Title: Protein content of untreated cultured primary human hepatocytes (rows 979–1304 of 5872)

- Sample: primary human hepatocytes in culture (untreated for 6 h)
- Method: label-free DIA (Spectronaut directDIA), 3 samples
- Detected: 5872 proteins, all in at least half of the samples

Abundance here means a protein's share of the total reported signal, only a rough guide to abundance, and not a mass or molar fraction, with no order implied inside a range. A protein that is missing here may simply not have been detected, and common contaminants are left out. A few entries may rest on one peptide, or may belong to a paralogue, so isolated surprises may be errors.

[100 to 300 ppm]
Symbol	Accession
ACACB	O00763
ACSM3	Q53FZ2
AMBP	P02760
ANKRD13B	Q86YJ7
ANXA2	P07355
AP2B1	P63010
APOH	P02749
ARSD	P51689
ASAH1	Q13510
ASGR1	P07306
CAPN1	P07384
CHCHD3	Q9NX63
COMT	P21964
COPZ1	P61923
CPOX	P36551
CSRP1	P21291
DDB1	Q16531
DDX1	Q92499
DSP	P15924
EIF3C	Q99613
EIF4G1	Q04637
EPRS1	P07814
EWSR1	Q01844
EZR	P15311
FAM8A1	Q9UBU6
FERMT2	Q96AC1
G3BP1	Q13283
GALT	P07902
GMPPA	Q96IJ6
GPT2	Q8TD30
H1-5	P16401
HBB	P68871
HLA-C	P10321
HNRNPAB	Q99729
HSPA4	P34932
LACTB	P83111
MAGT1	Q9H0U3
MANF	P55145
MPC1	Q9Y5U8
MTCH1	Q9NZJ7
MTHFD1L	Q6UB35
NACA	E9PAV3
NAGA	P17050
NCLN	Q969V3
NDUFA12	Q9UI09
NDUFB5	O43674
NDUFS2	O75306
NDUFS7	O75251
NLN	Q9BYT8
NUDC	Q9Y266
OLA1	Q9NTK5
OXSM	Q9NWU1
PALM2AKAP2	Q9Y2D5
PAPSS2	O95340
PDHB	P11177
PGM3	O95394
PHYH	O14832
PLIN2	Q99541
PON2	Q15165
PPP1CA	P62136
PRPS2	P11908
PSMB3	P49720
PSMB5	P28074
PSMC4	P43686
PSMD1	Q99460
PSMD11	O00231
PSMD4	P55036
PUF60	Q9UHX1
RAB5A	P20339
RARS1	P54136
RMDN3	Q96TC7
RPS24	P62847
RPS29	P62273
SCARB1	Q8WTV0
SEC13	P55735
SEC63	Q9UGP8
SERBP1	Q8NC51
SERPINB6	P35237
SFXN5	Q8TD22
SLIRP	Q9GZT3
SNRNP70	P08621
SNTB1	Q13884
SPR	P35270
STAT3	P40763
STBD1	O95210
STEAP3	Q658P3
SYNCRIP	O60506
TAPBP	O15533
THNSL1	Q8IYQ7
TLN1	Q9Y490
TMED4	Q7Z7H5
TUBB4A	P04350
TXNL1	O43396
YARS1	P54577

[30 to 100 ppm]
Gene	Accession
A1BG	P04217
A1CF	Q9NQ94
ACLY	P53396
ACOX3	O15254
ACP2	P11117
ACSS2	Q9NR19
ADAR	P55265
AFG3L2	Q9Y4W6
AFMID	Q63HM1
AGK	Q53H12
AGO1	Q9UL18
AHSA1	O95433
AIMP1	Q12904
ALDH18A1	P54886
ALG5	Q9Y673
ANP32B	Q92688
ANPEP	P15144
AP1B1	Q10567
AP2A1	O95782
APEX1	P27695
ARHGAP1	Q07960
ARL8A	Q96BM9
ARPC2	O15144
ARPC5	O15511
ARSA	P15289
ASCC3	Q8N3C0
ATAD3A	Q9NVI7
ATP5F1D	P30049
ATP6V1A	P38606
ATP6V1B2	P21281
BBS9	Q3SYG4
BCKDK	O14874
BPNT1	O95861
C4BPA	P04003
C8orf82	Q6P1X6
CAMK2D	Q13557
CAPZA2	P47755
CARHSP1	Q9Y2V2
CBX5	P45973
CCDC33	Q8N5R6
CCS	O14618
CDC37	Q16543
CHDH	Q8NE62
CLU	P10909
CMAS	Q8NFW8
CNN2	Q99439
CNP	P09543
COASY	Q13057
COLGALT1	Q8NBJ5
COPB1	P53618
CORO1C	Q9ULV4
COX6B1	P14854
COX7C	P15954
CPNE1	Q99829
CSE1L	P55060
CTNND1	O60716
CYP2C19	P33261
DDAH2	O95865
DDRGK1	Q96HY6
DDX17	Q92841
DDX39B	Q13838
DHRS13	Q6UX07
DNAJA2	O60884
DNAJA3	Q96EY1
DNAJB1	P25685
DNPH1	O43598
DPP3	Q9NY33
DPP4	P27487
DYNC1H1	Q14204
EDF1	O60869
EIF2S2	P20042
EIF2S3	P41091
EIF3A	Q14152
EIF3F	O00303
EIF3H	O15372
EIF3L	Q9Y262
EIF4A3	P38919
EPS8L2	Q9H6S3
ERG28	Q9UKR5
ESYT1	Q9BSJ8
EXOC3	O60645
FARSB	Q9NSD9
FECH	P22830
FGGY	Q96C11
FKBP4	Q02790
FKBP5	Q13451
FMO2	Q99518
FUBP1	Q96AE4
FUS	P35637
FXYD1	O00168
GALNT2	Q10471
GARS1	P41250
GART	P22102
GBP1	P32455
GC	P02774
GCN1	Q92616
GFPT1	Q06210
GGCX	P38435
GHITM	Q9H3K2
GLB1	P16278
GNB1	P62873
GNE	Q9Y223
GPHN	Q9NQX3
GRAMD4	Q6IC98
GRPEL1	Q9HAV7
HARS1	P12081
HEXA	P06865
HIGD1A	Q9Y241
HM13	Q8TCT9
HP1BP3	Q5SSJ5
HSPH1	Q92598
HTATIP2	Q9BUP3
IARS1	P41252
IBTK	Q9P2D0
ILF2	Q12905
IPO7	O95373
ITGA1	P56199
ITPR2	Q14571
JPT2	Q9H910
KHSRP	Q92945
KMO	O15229
KPNB1	Q14974
LANCL1	O43813
LARS1	Q9P2J5
LGALS3BP	Q08380
LPCAT3	Q6P1A2
LRRC74B	Q6ZQY2
MAN2B1	O00754
MARS1	P56192
MBL2	P11226
MESD	Q14696
MOK	Q9UQ07
MTAP	Q13126
MYL6	P60660
NAPA	P54920
NARS1	O43776
NAT2	P11245
NAXD	Q8IW45
NDUFA11	Q86Y39
NDUFA2	O43678
NDUFA7	O95182
NDUFB7	P17568
NDUFS8	O00217
NMT1	P30419
NPEPPS	P55786
NRAS	P01111
NSDHL	Q15738
NUCKS1	Q9H1E3
OCIAD2	Q56VL3
OGDHL	Q9ULD0
OS9	Q13438
PABPC4	Q13310
PABPN1	Q86U42
PACSIN3	Q9UKS6
PARP1	P09874
PCBD1	P61457
PCK1	P35558
PCMT1	P22061
PCNX4	Q63HM2
PDHA2	P29803
PDXK	O00764
PFKL	P17858
PICALM	Q13492
PLEC	Q15149
PLGRKT	Q9HBL7
POFUT1	Q9H488
PPP1R7	Q15435
PRCP	P42785
PRKAG1	P54619
PRPSAP1	Q14558
PSAP	P07602
PSMB8	P28062
PSMC6	P62333
PSMD13	Q9UNM6
PSMD7	P51665
PSMD8	P48556
PTPA	Q15257
PURA	Q00577
QARS1	P47897
RAB10	P61026
RANBP1	P43487
RBBP9	O75884
RBKS	Q9H477
RBM39	Q14498
RCC1	P18754
RETSAT	Q6NUM9
RPL36AL	Q969Q0
RPLP2	P05387
RTCB	Q9Y3I0
RTN3	O95197
SAMM50	Q9Y512
SARNP	P82979
SCARB2	Q14108
SEC24C	P53992
SEC24D	O94855
SEPTIN2	Q15019
SEPTIN9	Q9UHD8
SERPINB8	P50452
SERPINC1	P01008
SERPINH1	P50454
SETSIP	P0DME0
SF3B2	Q13435
SF3B3	Q15393
SIGMAR1	Q99720
SIRT5	Q9NXA8
SLC25A15	Q9Y619
SLC25A6	P12236
SLC37A4	O43826
SNRPB/SNRPN	P14678
SPCS1	Q9Y6A9
SRP9	P49458
SRPRA	P08240
SSB	P05455
STT3B	Q8TCJ2
SUGT1	Q9Y2Z0
TFRC	P02786
TMEM109	Q9BVC6
TMEM258	P61165
TOMM22	Q9NS69
TPM3	P06753
TRA2B	P62995
TTPA	P49638
UBE2D3	P61077
UBE2L3	P68036
UFL1	O94874
UROD	P06132
VAV2	P52735
VCL	P18206
VPS25	Q9BRG1
XYLB	O75191
YWHAH	Q04917
ZYX	Q15942